## Epb41l2 (Band 4.1-like protein 2), Mus musculus (entries 1 to 295 of 590)

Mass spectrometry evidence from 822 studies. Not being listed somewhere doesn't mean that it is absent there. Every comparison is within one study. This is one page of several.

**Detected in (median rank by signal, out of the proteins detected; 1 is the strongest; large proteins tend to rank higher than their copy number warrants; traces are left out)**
liver sinusoidal endothelial cells — no. 41 of 6500 (1 study)
liver endothelial cells — no. 46 of 4100 (1 study)
retina — no. 44 of 3000 (16 studies, middle half 25 to 70)
neural retina — no. 80 of 6200 (2 studies, 42 to 120)
sciatic nerve — no. 82 of 5500 (6 studies, 37 to 110)
MH22a cells — no. 99 of 6300 (1 study)
rod photoreceptors — no. 51 of 1100 (1 study)
dorsal root ganglion — no. 150 of 7900 (3 studies, 27 to 220)
KP-1 cells — no. 110 of 3600 (1 study)
peripheral nerve — no. 100 of 2900 (1 study)
glomeruli — no. 220 of 9700 (1 study)
B16-F10 cells — no. 190 of 7400 (1 study)
mesangial cells — no. 140 of 3500 (1 study)
lens fiber cells — no. 120 of 2300 (1 study)
fibroblasts — no. 210 of 6400 (2 studies, 110 to 310)
embryo head — no. 230 of 7400 (1 study)
epididymal white adipose tissue — no. 190 of 4800 (5 studies, 63 to 650)
pericytes — no. 210 of 5000 (1 study)
lens — no. 170 of 3100 (2 studies, 150 to 180)
kidney glomerulus — no. 300 of 8800 (1 study)
glomerular endothelial cells — no. 210 of 4000 (1 study)
circle of Willis — no. 210 of 4000 (1 study)
astrocytes — no. 280 of 6800 (2 studies, 200 to 350)
KPK cells — no. 210 of 3700 (1 study)
anterior presomitic mesoderm — no. 300 of 7500 (1 study)
diaphragm — no. 280 of 6100 (1 study)
skin fibroblasts — no. 270 of 5400 (1 study)
posterior presomitic mesoderm — no. 320 of 7400 (1 study)
gonadal white adipocytes — no. 330 of 7600 (1 study)
inhibitory forebrain neurons — no. 240 of 3800 (1 study)
B16 cells — no. 300 of 5600 (1 study)
forebrain — no. 270 of 4700 (2 studies, 73 to 470)
thalamus — no. 290 of 5200 (2 studies, 140 to 440)
ventral tegmental area — no. 230 of 3200 (1 study)
cortical astrocytes — no. 260 of 3900 (2 studies, 210 to 300)
hepatoma cells — no. 390 of 8600 (1 study)
corpus callosum — no. 300 of 5100 (2 studies, 79 to 520)
spinal cord — no. 260 of 3300 (6 studies, 48 to 560)
cardiac endothelial cells — no. 210 of 2100 (1 study)
cone photoreceptors — no. 160 of 1100 (1 study)
lung — no. 340 of 5400 (20 studies, middle half 200 to 460)
cultured microglia — no. 390 of 7000 (1 study)
muscle stem cells — no. 360 of 5900 (2 studies, 190 to 540)
ML-1 cells — no. 400 of 7000 (1 study)
somites — no. 420 of 7500 (1 study)
visceral adipose tissue — no. 380 of 6300 (2 studies, 320 to 440)
mammary xenograft tumor (Homo sapiens with Mus musculus) — no. 440 of 8100 (1 study)
brainstem — no. 370 of 5000 (2 studies, 61 to 670)
cortical GFP-negative cells — no. 330 of 3900 (2 studies, 250 to 410)
LLC cells — no. 390 of 5500 (1 study)
gonadal adipose tissue — no. 430 of 6400 (1 study)
CLU177 cells — no. 350 of 4100 (1 study)
lymph node T cells — no. 460 of 7000 (1 study)
lung fibroblasts — no. 460 of 7100 (1 study)
LM3 cells — no. 420 of 5800 (1 study)
tendon — no. 310 of 3000 (2 studies, 250 to 360)
subcutaneous adipose tissue — no. 450 of 6200 (2 studies, 340 to 560)
flexor digitorum brevis muscle — no. 230 of 1700 (1 study)
MC3T3 cells — no. 130 of 480 (1 study)
microglia — no. 440 of 5600 (10 studies, middle half 210 to 600)
mixed forebrain culture — no. 340 of 3300 (1 study)
prefrontal cortex — no. 440 of 5600 (4 studies, 340 to 810)
TtT/GF cells — no. 270 of 2000 (1 study)
testis — no. 460 of 5500 (8 studies, middle half 370 to 500)
NIH-3T3 cells — no. 450 of 4900 (7 studies, 330 to 740)
MPC3 cells — no. 330 of 2500 (1 study)
MEF cells — no. 470 of 5100 (1 study)
adipose tissue — no. 550 of 6500 (1 study)
spinal cord macrophages — no. 630 of 8400 (1 study)
cortex — no. 400 of 3400 (4 studies, 320 to 1100)
cerebral cortex — no. 470 of 4500 (15 studies, middle half 350 to 770)
iKras PDAC cells — no. 510 of 5100 (1 study)
olfactory bulb — no. 430 of 3600 (3 studies, 290 to 580)
hippocampus — no. 470 of 4100 (46 studies, middle half 380 to 750)
subcutaneous white adipose tissue — no. 570 of 6100 (3 studies, 370 to 640)
hepatocellular carcinoma tumor — no. 240 of 1100 (1 study)
striatum — no. 530 of 4900 (10 studies, middle half 500 to 610)
spinal cord neural stem cells — no. 550 of 5400 (1 study)
ovary — no. 640 of 6900 (2 studies, 560 to 720)
brain — no. 510 of 4400 (45 studies, middle half 310 to 750)
B cells — no. 610 of 6000 (3 studies, 100 to 950)
CGR8 cells — no. 610 of 6000 (1 study)
podocytes — no. 580 of 5500 (2 studies, 540 to 630)
lung tumor — no. 570 of 5000 (2 studies, 290 to 840)
suprachiasmatic nucleus — no. 310 of 1500 (1 study)
bone marrow pro/pre-B cells — no. 530 of 4200 (1 study)
dorsal root ganglion macrophages — no. 360 of 1900 (1 study)
cancer-associated fibroblasts — no. 630 of 5500 (1 study)
glomerulus — no. 550 of 4200 (5 studies, 450 to 890)
IMG microglial cells — no. 780 of 7700 (2 studies, 760 to 790)
Neuro-2a cells — no. 740 of 6900 (3 studies, 640 to 1100)
tenocytes — no. 700 of 6200 (1 study)
kidney medullary cells — no. 580 of 4200 (1 study)
activated CD4+ T cells — no. 630 of 4600 (2 studies, 600 to 660)
frontal cortex — no. 610 of 4200 (3 studies, 140 to 740)
colon (Mus musculus with Citrobacter rodentium) — no. 640 of 4700 (1 study)
aorta — no. 560 of 3600 (5 studies, 360 to 960)
peritoneal mast cells — no. 650 of 4700 (1 study)
embryonic fibroblasts — no. 660 of 4800 (26 studies, middle half 310 to 920)
ileum — no. 750 of 6100 (1 study)
thoracic aorta — no. 640 of 4400 (2 studies, 250 to 1000)
brown adipose tissue — no. 640 of 4300 (11 studies, middle half 530 to 910)
spermatocytes — no. 820 of 7000 (1 study)
induced regulatory T cells — no. 600 of 3800 (1 study)
dentate gyrus — no. 610 of 3800 (2 studies, 600 to 620)
NSC-34 cells — no. 790 of 6300 (1 study)
hypothalamus — no. 600 of 3600 (8 studies, middle half 510 to 830)
midbrain — no. 710 of 5100 (1 study)
spleen B cells — no. 780 of 5900 (2 studies, 760 to 790)
muscle — no. 610 of 3500 (2 studies, 560 to 650)
spleen — no. 830 of 6600 (11 studies, middle half 340 to 1200)
ventral mesencephalon — no. 400 of 1500 (1 study)
germinal vesicle oocytes — no. 640 of 3800 (2 studies, 430 to 840)
spermatogonia — no. 810 of 5900 (2 studies, 540 to 1100)
macrophages — no. 790 of 5500 (2 studies, 600 to 970)
GT1-7 cells — no. 660 of 3700 (1 study)
lymph node fibroblastic reticular cells — no. 570 of 2800 (1 study)
activated B cells — no. 960 of 7800 (2 studies, 770 to 1100)
J774A.1 cells — no. 840 of 5900 (1 study)
alveolar macrophages — no. 690 of 4000 (1 study)
lung adenocarcinoma cells — no. 810 of 5500 (1 study)
bone marrow-derived macrophages — no. 650 of 3600 (11 studies, middle half 460 to 1000)
abscess interface (Mus musculus with Staphylococcus aureus) — no. 520 of 2200 (1 study)
cecum — no. 720 of 4200 (1 study)
small intestine — no. 870 of 6000 (2 studies, 840 to 890)
muscle satellite cells — no. 580 of 2700 (1 study)
colon epithelial cells — no. 770 of 4700 (5 studies, 510 to 1900)
muscle-tendon junction — no. 660 of 3400 (1 study)
kidney abscess (Mus musculus with Staphylococcus aureus) — no. 520 of 2100 (1 study)
NCU10K cells — no. 680 of 3600 (1 study)
RIL-175 cells — no. 500 of 1900 (1 study)
right atrium — no. 850 of 5500 (2 studies, 660 to 1000)
medial forebrain bundle — no. 440 of 1500 (1 study)
trachea — no. 410 of 1300 (1 study)
bEnd.3 cells — no. 840 of 5300 (2 studies, 700 to 980)
mIMCD-3 cells — no. 820 of 5100 (2 studies, 350 to 1300)
aortic root — no. 570 of 2400 (1 study)
cerebral microvessels — no. 560 of 2300 (1 study)
N9 microglia — no. 940 of 6300 (1 study)
proximal colon — no. 910 of 5900 (1 study)
hippocampal graft (Homo sapiens with Mus musculus) — no. 1000 of 7600 (1 study)
C2C12 cells — no. 930 of 6100 (2 studies, 830 to 1000)
MutuDC cells — no. 960 of 6400 (1 study)
cochlea — no. 430 of 1300 (1 study)
cortico-hippocampal neurons — no. 750 of 3800 (1 study)
lung tumor-derived cells — no. 520 of 1800 (1 study)
Hepa 1-6 cells — no. 1100 of 7800 (1 study)
immortalized macrophages — no. 730 of 3400 (2 studies, 540 to 920)
ear dermis — no. 550 of 2000 (1 study)
caudate putamen — no. 480 of 1500 (1 study)
motor cortex — no. 580 of 2100 (1 study)
E0771 cells — no. 990 of 6000 (1 study)
blastocyst — no. 860 of 4400 (3 studies, 700 to 1600)
Th2 cells — no. 1100 of 7200 (2 studies, 690 to 1500)
lung endothelial cells — no. 390 of 900 (1 study)
back skin dermis — no. 570 of 1900 (1 study)
pluripotent stem cells — no. 1100 of 7000 (1 study)
activated splenocytes — no. 940 of 5000 (1 study)
late 2-cell embryo — no. 960 of 5200 (2 studies, 830 to 1100)
mammary tumor cells — no. 690 of 2700 (1 study)
nucleus accumbens — no. 550 of 1700 (4 studies, 400 to 840)
distal colon — no. 1000 of 6000 (1 study)
aortic arch — no. 610 of 1900 (2 studies, 320 to 900)
peritoneal exudate cells — no. 950 of 4700 (1 study)
oocytes — no. 620 of 2000 (7 studies, 400 to 1100)
hippocampal CA pyramidal cell layer — no. 850 of 3800 (1 study)
left atrium — no. 1000 of 5300 (2 studies, 840 to 1200)
large intestine — no. 1200 of 7300 (1 study)
embryonic stem cells — no. 990 of 5000 (25 studies, middle half 820 to 1300)
preosteoclasts — no. 1000 of 5600 (1 study)
thymus — no. 1200 of 7800 (3 studies, 860 to 1500)
BV-2 cells — no. 1100 of 6000 (5 studies, 860 to 1700)
back skin — no. 840 of 3600 (1 study)
MII oocytes — no. 1000 of 5200 (3 studies, 830 to 1100)
intestinal organoids — no. 960 of 4600 (3 studies, 830 to 3200)
calvarial osteoblasts — no. 990 of 4800 (1 study)
heart left ventricle — no. 920 of 4200 (5 studies, 470 to 1100)
superior mesenteric artery — no. 710 of 2400 (1 study)
Pfa1 cells — no. 920 of 4100 (1 study)
paw skin — no. 1200 of 6900 (2 studies, 1100 to 1300)
colon epithelium (Mus musculus with Citrobacter rodentium) — no. 1200 of 6300 (1 study)
cardiomyocytes — no. 1100 of 5800 (2 studies, 330 to 1900)
embryo — no. 1100 of 5400 (2 studies, 830 to 1300)
forepaw — no. 860 of 3500 (1 study)
immortalized bone marrow-derived macrophages — no. 970 of 4400 (5 studies, 510 to 1500)
Y1 cells — no. 860 of 3400 (1 study)
late 1-cell embryo — no. 1100 of 5200 (2 studies, 1000 to 1100)
full-grown oocytes — no. 830 of 3200 (2 studies, 480 to 1200)
naive CD4+ T cells — no. 920 of 3800 (3 studies, 810 to 1900)
mast cells — no. 1200 of 6600 (1 study)
cerebellum — no. 910 of 3600 (11 studies, middle half 490 to 1300)
medial prefrontal cortex — no. 760 of 2400 (1 study)
stomach — no. 1400 of 7700 (3 studies, 1100 to 1700)
mini-oocytes — no. 1200 of 6000 (1 study)
intestinal crypts — no. 960 of 3800 (2 studies)
small cell lung cancer cells — no. 1200 of 5700 (1 study)
4-cell embryo — no. 940 of 3600 (2 studies, 720 to 1200)
cortical cultures — no. 1000 of 4200 (1 study)
skin — no. 830 of 2700 (3 studies, 530 to 1400)
gastruloids — no. 1100 of 5000 (1 study)
splenic red pulp macrophages — no. 1300 of 6400 (1 study)
cortical thymic epithelial cells — no. 870 of 2900 (1 study)
intestine — no. 1400 of 7600 (3 studies, 540 to 1600)
hippocampal slice culture — no. 690 of 1800 (1 study)
tail tendon — no. 800 of 2300 (1 study)
granulosa cells — no. 940 of 3200 (1 study)
reprogrammed hepatocytes — no. 1000 of 3800 (1 study)
blood progenitor cells — no. 1600 of 8300 (1 study)
brain endothelial cells — no. 1100 of 4300 (5 studies, 540 to 1700)
pulmonary artery smooth muscle cells — no. 810 of 2200 (1 study)
dentate gyrus granule cell layer — no. 1100 of 3700 (1 study)
kidney — no. 1300 of 5500 (22 studies, middle half 1000 to 1900)
primary myoblasts — no. 1300 of 5000 (2 studies, 780 to 1800)
colon — no. 1100 of 3400 (11 studies, middle half 910 to 1400)
1-cell embryo — no. 810 of 2000 (2 studies, 610 to 1000)
right ventricle — no. 1300 of 4900 (3 studies, 1000 to 1700)
sublingual gland — no. 1100 of 3900 (1 study)
8-cell embryo — no. 1100 of 3900 (2 studies, 940 to 1300)
reticulocytes — no. 820 of 2000 (1 study)
head — no. 1400 of 5800 (1 study)
AML12 cells — no. 1200 of 4100 (3 studies, 740 to 1200)
submandibular gland — no. 1200 of 3900 (1 study)
skeletal muscle endothelial cells — no. 540 of 810 (1 study)
osteoclasts — no. 1100 of 3400 (1 study)
RAW264.7 cells — no. 1300 of 5100 (4 studies, 180 to 2000)
alveolar type 2 cells — no. 1200 of 3700 (1 study)
left ventricle — no. 1300 of 4800 (5 studies, 980 to 1800)
pancreatic ductal adenocarcinoma xenograft (Homo sapiens with Mus musculus) — no. 1000 of 2800 (1 study)
pancreatic cancer organoids — no. 1400 of 5100 (1 study)
small mesenteric artery — no. 640 of 1100 (1 study)
kidney cortex — no. 820 of 1800 (1 study)
extensor digitorum longus muscle — no. 1100 of 3400 (2 studies, 560 to 1700)
forebrain excitatory neurons — no. 1300 of 4700 (1 study)
C2C12 myotubes — no. 1200 of 3700 (4 studies, 700 to 1500)
bone marrow monocytes — no. 1300 of 4100 (1 study)
neocortex — no. 1400 of 5100 (1 study)
kidney (Mus musculus with Mouse kidney parvovirus) — no. 910 of 2100 (1 study)
Th17 cells — no. 1300 of 4600 (2 studies, 620 to 2100)
spinal cord stem cell cultures — no. 1400 of 4900 (1 study)
cecal submucosal edema — no. 910 of 2100 (1 study)
neural progenitor cells — no. 1400 of 4600 (2 studies, 1200 to 1500)
cornea — no. 680 of 1100 (1 study)
pancreatic cancer cells — no. 1700 of 7100 (1 study)
naive CD8+ T cells — no. 1400 of 4700 (2 studies, 1300 to 1500)
heart — no. 1300 of 4300 (24 studies, middle half 1100 to 2000)
cortical cultures (Mus musculus with Human alphaherpesvirus 1) — no. 1300 of 4100 (1 study)
2-cell embryo — no. 890 of 1800 (2 studies, 760 to 1000)
skeletal muscle — no. 1300 of 3600 (13 studies, middle half 820 to 1800)
small intestine epithelium — no. 1400 of 4200 (2 studies, 1200 to 1500)
cardiac outflow tract — no. 1700 of 6200 (1 study)
middle cerebral artery — no. 690 of 1100 (1 study)
femur — no. 1300 of 3700 (2 studies, 810 to 1700)
T-cell blasts — no. 1400 of 4100 (1 study)
neural stem cells — no. 1300 of 3600 (4 studies, 250 to 1600)
bone marrow-derived dendritic cells — no. 1200 of 3200 (1 study)
CD4+ T cells — no. 1800 of 7100 (7 studies, 660 to 2900)
oocytes and preimplantation embryos — no. 1100 of 2600 (1 study)
hippocampal neurons — no. 1800 of 7300 (2 studies, 1700 to 2000)
Ba/F3 cells — no. 1500 of 4900 (3 studies, 1400 to 1800)
T cells — no. 1700 of 6100 (3 studies, 1000 to 2400)
jejunum — no. 1600 of 5400 (3 studies, 910 to 2100)
liver-recruited macrophages — no. 1500 of 4600 (1 study)
pre-B cells — no. 1200 of 3000 (2 studies, 960 to 1500)
CT26 cells — no. 1000 of 2100 (1 study)
round spermatids — no. 1800 of 6100 (2 studies, 1500 to 2100)
soleus muscle — no. 1500 of 4200 (7 studies, 460 to 2600)
blood myeloid cells — no. 1800 of 6000 (1 study)
Pfa1 embryonic fibroblasts — no. 1000 of 1900 (1 study)
Hoxb8-FL cells — no. 1200 of 2600 (1 study)
lineage-negative bone marrow cells — no. 1500 of 4000 (1 study)
CD8+ T cells — no. 1900 of 6600 (13 studies, middle half 1500 to 2600)
Hoxb8-derived macrophages — no. 1700 of 5100 (2 studies, 940 to 2500)
BMA3.1A7 cells — no. 1800 of 5500 (1 study)
cerebrospinal fluid — no. 1100 of 2000 (2 studies, 840 to 1300)
liver — no. 1800 of 5200 (71 studies, middle half 1200 to 2300)
hematopoietic progenitor cells — no. 2000 of 6600 (1 study)
forearm bone — no. 2000 of 6400 (1 study)
cortical projection neurons — no. 930 of 1400 (1 study)
pelvis — no. 2000 of 6100 (1 study)
bone marrow — no. 1700 of 4400 (4 studies, 1300 to 2700)
marginal zone B cells — no. 1800 of 4900 (1 study)
splenic marginal zone B cells — no. 1800 of 4900 (1 study)
cytotoxic T cells — no. 2100 of 6600 (5 studies, 1900 to 2200)
metaphase II oocytes — no. 1000 of 1600 (1 study)
Purkinje cells — no. 1300 of 2600 (1 study)
RAW264.7 cells (Mus musculus with Streptococcus suis) — no. 1400 of 2800 (1 study)
lung neutrophils — no. 1600 of 4000 (2 studies, 460 to 2800)
cortical neurons — no. 1900 of 5500 (7 studies, 1500 to 2500)
intestinal epithelial cells — no. 2200 of 7300 (1 study)
embryonic cerebral cortex — no. 2100 of 6200 (2 studies, 2000 to 2200)
peritoneal macrophages — no. 2200 of 6800 (1 study)
3T3-L1 adipocytes — no. 1500 of 3000 (1 study)
nucleus pulposus — no. 1800 of 4300 (1 study)
synovial fluid — no. 1200 of 2000 (1 study)
AML cells — no. 2100 of 5600 (1 study)